Small molecules in serum of gallstone patients with the Liver Qi Stagnation syndrome, negative-ion LC-MS

Serum was collected from adults with gallstone disease diagnosed with the traditional Chinese medicine syndrome 'Liver Depression and Qi Stagnation', a pattern assigned from symptoms rather than laboratory tests. Methanol extracts were analysed by untargeted reversed-phase LC with Orbitrap mass spectrometry in negative ion mode, which detects acidic metabolites well.

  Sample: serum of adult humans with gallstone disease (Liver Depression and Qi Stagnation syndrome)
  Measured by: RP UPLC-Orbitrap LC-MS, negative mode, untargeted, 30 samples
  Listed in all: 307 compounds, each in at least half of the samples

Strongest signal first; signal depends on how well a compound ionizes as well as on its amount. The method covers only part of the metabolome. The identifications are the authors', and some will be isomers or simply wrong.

| Name | Seen in |
| --- | --- |
| Oleic acid | 30/30 |
| Phenylalanine | 30/30 |
| Linoleic acid | 30/30 |
| Palmitic acid | 30/30 |
| Tryptophan | 30/30 |
| Tyrosine | 30/30 |
| Stearic acid | 30/30 |
| Uric acid | 30/30 |
| Phe-Phe | 30/30 |
| Hypoxanthine | 30/30 |
| Citric acid | 30/30 |
| LPA 16:0 | 30/30 |
| Proline | 30/30 |
| Methionine | 30/30 |
| Palmitoleic acid | 30/30 |
| Arachidonic acid | 30/30 |
| Pipecolic acid | 30/30 |
| p-Cresol sulfate | 30/30 |
| Docosahexaenoic acid | 30/30 |
| Creatinine | 30/30 |
| alpha-Linolenic acid | 30/30 |
| gamma-Linolenic acid | 30/30 |
| Pyroglutamic acid | 30/30 |
| Lactic acid | 30/30 |
| N1-Methyl-2-pyridone-5-carboxamide | 30/30 |
| Glycochenodeoxycholic acid | 30/30 |
| LPA 18:1 | 30/30 |
| LPA 18:2 | 30/30 |
| Arginine | 30/30 |
| Myristic acid | 30/30 |
| Threonic acid | 30/30 |
| Phenol sulfate | 30/30 |
| Valine | 30/30 |
| CMPF | 30/30 |
| Histidine | 30/30 |
| Phenylacetylglutamine | 30/30 |
| FA 20:3 | 30/30 |
| Glutamine | 30/30 |
| Dehydroepiandrosterone sulfate | 30/30 |
| 1,5-Anhydrosorbitol | 30/30 |
| FA 20:2 | 30/30 |
| 2-Hydroxyhexadecanoic acid | 30/30 |
| C-Mannosyl leucine | 30/30 |
| C-Mannosyl glutamine | 30/30 |
| Lysine | 30/30 |
| FA 20:1 | 30/30 |
| Pregnanediol disulfate | 30/30 |
| Xanthine | 30/30 |
| Indoxyl sulfate | 30/30 |
| 4-Methyl-2-oxovaleric acid | 30/30 |
| Glutamic acid | 30/30 |
| Gluconic acid | 30/30 |
| Ribonic acid or Xylonic acid | 30/30 |
| Docosapentaenoic acid | 30/30 |
| Glucose or myo-Inositol | 30/30 |
| Malic acid | 30/30 |
| Androstenediol disulfate | 30/30 |
| Cholesterol sulfate | 30/30 |
| Ascorbic acid 2-sulfate | 30/30 |
| Glycocholic acid | 30/30 |
| 2-Hydroxybutyric acid or 3-Hydroxybutyric acid | 30/30 |
| Heptadecanoic acid | 30/30 |
| 3-Methyl-2-oxovaleric acid | 30/30 |
| 3-Carboxy-4-methyl-5-pentyl-2-furanpropanoic acid | 30/30 |
| Androsterone sulfate | 30/30 |
| FA 17:1 | 30/30 |
| 3-Hydroxy-3-methylglutaric acid | 30/30 |
| Catechol sulfate | 30/30 |
| Adrenic acid | 21/30 |
| C-Mannosyl phenylalanine | 30/30 |
| Leu-Ala | 30/30 |
| Dodecanoic acid | 30/30 |
| Glycodeoxycholic acid | 30/30 |
| cis-Aconitic acid | 30/30 |
| Pentadecanoic acid | 30/30 |
| Uracil | 30/30 |
| LPA 20:4 | 30/30 |
| Eicosapentaenoic acid | 30/30 |
| C-Mannosyl alanine | 30/30 |
| Octadecenedioic acid | 30/30 |
| C-Mannosyl glycine | 30/30 |
| 2-Oxoglutaric acid | 30/30 |
| Threonine | 30/30 |
| Hippuric acid | 30/30 |
| C-Mannosyl serine | 30/30 |
| Arachidic acid | 30/30 |
| 2-Hydroxystearic acid | 30/30 |
| Glucuronic acid | 30/30 |
| 2-Aminobutyric acid | 30/30 |
| 4-Methylcatechol sulfate | 30/30 |
| LPI 20:4 | 30/30 |
| Pantothenic acid | 30/30 |
| Indole-3-propionic acid | 30/30 |
| 2-Hydroxyglutaric acid | 30/30 |
| Taurochenodeoxycholic acid | 30/30 |
| Deoxycholic acid | 30/30 |
| Pyroglutamylglycine | 30/30 |
| Glycyl-Valine | 30/30 |
| 3-Methyl-2-oxobutanoic acid | 30/30 |
| Glycochenodeoxycholic acid 3-sulfate | 30/30 |
| Methylhexadecanoic acid | 30/30 |
| Indolelactic acid | 30/30 |
| 7alpha-Hydroxy-3-oxo-4-cholestenoic acid | 30/30 |
| Ornithine | 30/30 |
| N-Acetylaspartic acid | 30/30 |
| C-Mannosyl tryptophan | 30/30 |
| Sulfolithocholylglycine | 30/30 |
| N-Acetylglutamine | 30/30 |
| gamma-Glutamylphenylalanine | 30/30 |
| Nonanoic acid | 30/30 |
| Leucyl-Leucine | 30/30 |
| FA 19:1 | 30/30 |
| 2-Hydroxyisovaleric acid or 3-Hydroxyisovaleric acid | 30/30 |
| Myristoleic acid | 30/30 |
| Aspartic acid | 30/30 |
| Isodeoxycholic acid | 30/30 |
| Lignoceric acid | 30/30 |
| Nervonic acid | 30/30 |
| LPI 18:0 | 30/30 |
| 16alpha-Hydroxy-DHEA 3-sulfate | 30/30 |
| C-Mannosyl valine | 30/30 |
| C-Mannosyl threonine | 30/30 |
| 4-Pyridoxic acid | 30/30 |
| Uridine | 30/30 |
| Taurine | 30/30 |
| 3beta-Hydroxy-5-cholestenoic acid | 30/30 |
| FA 16:2 | 30/30 |
| 3-Allylphenol sulfate | 30/30 |
| Phe-Leu or Phe-Ile | 30/30 |
| Glycoursodeoxycholic acid | 30/30 |
| Decanoic acid | 30/30 |
| Cystine | 30/30 |
| Hydroxyphenyllactic acid | 30/30 |
| LPI 18:2 | 30/30 |
| 4-Hydroxyproline | 30/30 |
| Citrulline | 30/30 |
| Ascorbic acid | 30/30 |
| Chenodeoxycholic acid | 30/30 |
| Ribose | 30/30 |
| Behenic acid | 30/30 |
| 3,4-Dihydroxybutyric acid | 30/30 |
| 2,6-Dihydroxybenzoic acid | 30/30 |
| Goshuyic acid | 30/30 |
| 12-HETE | 30/30 |
| 3-Methylglutaconic acid | 30/30 |
| 1-Methylhistidine | 30/30 |
| Glycodeoxycholic acid 3-sulfate | 30/30 |
| N-Acetylglutamic acid | 30/30 |
| 13-Hydroperoxylinolenic acid | 30/30 |
| Kynurenic acid | 30/30 |
| 5alpha-Pregnane-3beta,20alpha-diol disulfate | 30/30 |
| Caprylic acid | 30/30 |
| Tricosanoic acid | 30/30 |
| Tetradecenoic acid | 30/30 |
| C-Mannosyl asparagine | 30/30 |
| 2-Methylcitric acid | 30/30 |
| Glutaric acid | 30/30 |
| 5alpha-Androstane-3beta,17alpha-diol disulfate | 30/30 |
| Taurocholic acid | 30/30 |
| Cholic acid | 30/30 |
| Serine | 30/30 |
| Pregnenolone sulfate | 30/30 |
| Undecenoic acid | 30/30 |
| Octadecanedioic acid | 30/30 |
| Methylmyristic acid | 30/30 |
| Erucic acid | 30/30 |
| Acetylglycine | 30/30 |
| Cysteinylglycine disulfide | 30/30 |
| 4-Ethylphenyl sulfate | 30/30 |
| Aminoadipic acid | 30/30 |
| Hexanoic acid | 30/30 |
| Thyroxine | 30/30 |
| Glycoursodeoxycholic acid 3-sulfate | 30/30 |
| Oxalic acid | 30/30 |
| Taurodeoxycholic acid | 30/30 |
| Asparagine | 30/30 |
| 4-Vinylphenol sulfate | 30/30 |
| Hexadecanedioic acid | 30/30 |
| FA 12:1 | 30/30 |
| Gluconolactone | 30/30 |
| N-Palmitoyl serine | 30/30 |
| Fumaric acid | 30/30 |
| gamma-Glutamylglycine | 30/30 |
| LPI 18:1 | 30/30 |
| 3-Hydroxystearic acid | 30/30 |
| Decenoic acid | 30/30 |
| Pregnenolone-3,21-disulfate | 30/30 |
| 16-Hydroxyhexadecanoic acid | 30/30 |
| FA 10:1 | 30/30 |
| N-Formylmethionine | 30/30 |
| 3-Oxotetradecanoic acid | 30/30 |
| Hyodeoxycholic acid | 30/30 |
| Dihydronaringenin-O-sulfate | 27/30 |
| Stearidonic acid | 30/30 |
| FA 22:2 | 30/30 |
| Leu-Glu | 30/30 |
| Palmitoylethanolamide | 30/30 |
| Hydroxyisocaproic acid | 30/30 |
| gamma-CEHC | 30/30 |
| Glycohyocholic acid | 30/30 |
| LPI 16:0 | 30/30 |
| Isoursodeoxycholic acid | 29/30 |
| Eicosanedioic acid | 30/30 |
| 3-Hydroxyhexadecanoic acid | 30/30 |
| gamma-Glutamylhistidine | 30/30 |
| Heptanoic acid | 30/30 |
| Phenyllactic acid | 30/30 |
| Phytanic acid | 30/30 |
| LPI 20:3 | 30/30 |
| Pregnanediol glucuronide | 30/30 |
| N-Oleoyl serine | 30/30 |
| Pregnanediol monosulfate | 30/30 |
| Cysteine-S-sulfate | 30/30 |
| Androsterone glucuronide | 30/30 |
| FA 24:6 | 29/30 |
| 4-Allylphenol sulfate | 30/30 |
| N-Acetyltaurine | 30/30 |
| Methyldodecanoic acid | 30/30 |
| 3-Hydroxymyristic acid | 30/30 |
| 5-Methyluridine or 2'-O-Methyluridine | 30/30 |
| FA 16:1;DC | 30/30 |
| Oleoylethanolamide | 30/30 |
| N5-Acetylornithine | 30/30 |
| Pregnanediol sulfate | 30/30 |
| 3-Epideoxycholic acid | 30/30 |
| N-Acetylthreonine | 30/30 |
| Palmitoylglycine | 30/30 |
| N-Acetylmethionine | 30/30 |
| 12-Hydroxystearic acid | 30/30 |
| Formiminoglutamic acid | 30/30 |
| Methylpyrogallol sulfate | 30/30 |
| 13-HODE | 30/30 |
| 2-Hydroxydecanoic acid | 30/30 |
| Tetradecanedioic acid | 30/30 |
| Undecanoic acid | 30/30 |
| 2-Hydroxymyristic acid | 30/30 |
| Tridecanoic acid | 30/30 |
| 3-Hydroxydecanoic acid | 30/30 |
| Methylsuccinic acid | 30/30 |
| Hydrocinnamic acid | 30/30 |
| 15,16-DiHODE | 30/30 |
| Bromotryptophan | 30/30 |
| Iodide | 30/30 |
| 3-Hydroxydodecanoic acid | 30/30 |
| Glycerol 3-phosphate | 29/30 |
| Paraxanthine | 30/30 |
| N-Acetylglucosamine sulfate | 30/30 |
| Glycolithocholic acid | 21/30 |
| Benzoic acid | 30/30 |
| Ribose 5-phosphate | 30/30 |
| Mannitol or Sorbitol | 30/30 |
| O-Sulfotyrosine | 30/30 |
| 9-HODE | 30/30 |
| Hexanoylglutamine | 30/30 |
| Dihydrouridine | 30/30 |
| Methoxycatechol sulfate | 30/30 |
| Guanosine | 30/30 |
| Methyl indole-3-acetate | 30/30 |
| Cysteine-glutathione disulfide | 30/30 |
| N-Acetylaminooctanoic acid | 30/30 |
| 3-Hydroxyoctanoic acid | 30/30 |
| Hyocholic acid | 30/30 |
| 9,10-DiHOME | 30/30 |
| N-Acetylleucine | 30/30 |
| 12,13-DiHOME | 30/30 |
| Hydroxyhexadecanoic acid | 30/30 |
| Imidazolelactic acid | 30/30 |
| p-Cresol glucuronide | 29/30 |
| Pregnanolone sulfate | 30/30 |
| N-Acetylvaline | 30/30 |
| 2-Hydroxyoctanoic acid | 30/30 |
| Sebacic acid | 30/30 |
| Methyl glucoside | 30/30 |
| 5-Hydroxyhexadecanoic acid | 30/30 |
| 2-Hydroxy-3-methylpentanoic acid | 30/30 |
| Taurolithocholic acid 3-sulfate | 30/30 |
| N-Acetyltryptophan | 30/30 |
| N-Acetylisoleucine | 30/30 |
| Cinnamoylglycine | 30/30 |
| Ethyl beta-D-glucopyranoside | 30/30 |
| 2-Hydroxydodecanoic acid | 30/30 |
| 4-Acetylphenol sulfate | 30/30 |
| Dodecanedioic acid | 30/30 |
| 5-HETE | 30/30 |
| Butyrylglycine | 27/30 |
| 3-Hydroxyhippuric acid | 30/30 |
| Deoxyuridine | 30/30 |
| 15-HETE | 30/30 |
| Corticosterone | 30/30 |
| 3-Hydroxyhexanoic acid | 30/30 |
| Enterolactone sulfate | 26/30 |
| Allopregnanolone sulfate | 30/30 |
| Thymol sulfate | 30/30 |
| Tauroursodeoxycholic acid | 28/30 |
| 2-Hydroxycaproic acid | 30/30 |
| Desaminotyrosine | 30/30 |
| Salicyluric acid | 30/30 |
| Ursodeoxycholic acid | 29/30 |
| 14-Hydroxymyristic acid | 30/30 |
| Capryloylglycine | 30/30 |
| Thymidine | 30/30 |
| Hexose phosphate | 27/30 |
| S-Adenosylhomocysteine | 30/30 |
| Acesulfame | 17/30 |
| Testosterone sulfate | 30/30 |
| 7-Hydroxyindole sulfate | 24/30 |
| Daidzein | 25/30 |

Free fatty acids (oleic, linoleic, palmitic) and phenylalanine dominate, followed by tryptophan, tyrosine, stearic acid and uric acid. Glycine-conjugated bile acids and a range of steroid sulfates are also detected.